Nitrososphaera viennensis NVIE_027600, Putative polyketide cyclase/dehydrase

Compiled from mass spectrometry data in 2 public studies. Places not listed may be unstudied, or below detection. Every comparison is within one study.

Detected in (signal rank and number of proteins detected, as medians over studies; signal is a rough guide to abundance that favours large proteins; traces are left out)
cultured cells	no. 97 of 1100 (2 studies, 70 to 120)

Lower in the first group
0.1 mM vs 2 mM inorganic carbon, with catalase, in Nitrososphaera viennensis strain EN76 cultures: 13× (n=9)
0 mM vs 0.25 mM inorganic carbon, with pyruvate, in Nitrososphaera viennensis strain EN76 cultures: 14× (n=5)
0.1 mM vs 0.25 mM inorganic carbon, with pyruvate, in Nitrososphaera viennensis strain EN76 cultures: 4.9× (n=5)